Title: C51E3.9 (Methyltransf_11 domain-containing protein), Caenorhabditis elegans [Q8MQ99]

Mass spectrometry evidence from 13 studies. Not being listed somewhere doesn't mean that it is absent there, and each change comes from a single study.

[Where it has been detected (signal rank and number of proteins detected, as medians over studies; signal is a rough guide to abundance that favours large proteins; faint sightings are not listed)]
  young adult — no. 1000 of 4900 (1 study)
  dauer larva — no. 950 of 3100 (1 study)
  whole body — no. 1600 of 4900 (4 studies, 820 to 3000)
  larva — no. 1600 of 3300 (1 study)
  whole animal — no. 2400 of 5000 (3 studies, 1200 to 2800)
  whole organism — no. 2400 of 4500 (2 studies, 1400 to 3500)

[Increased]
  added Sip1 vs no added chaperone — insoluble fraction of lysate from non-synchronized hsp-17 deletion Caenorhabditis elegans heated at 37 °C — 2.6× (n=4)
  tif-1A RNAi vs control RNAi at adult day 12 — whole adult Caenorhabditis elegans worms fed E. coli HT115 — 1.5× (n=5)
  adult day 12 vs adult day 2, both control RNAi — whole adult Caenorhabditis elegans worms fed E. coli HT115 — 2.4× (n=5)

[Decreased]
  L3 larvae (exiting dauer) vs dauer larvae — whole daf-2(e1370) mutant Caenorhabditis elegans larvae — 3.1× (n=3)
  day 5 vs day 1 of adulthood, wild type — whole adult C. elegans worms — 5.6× (n=4)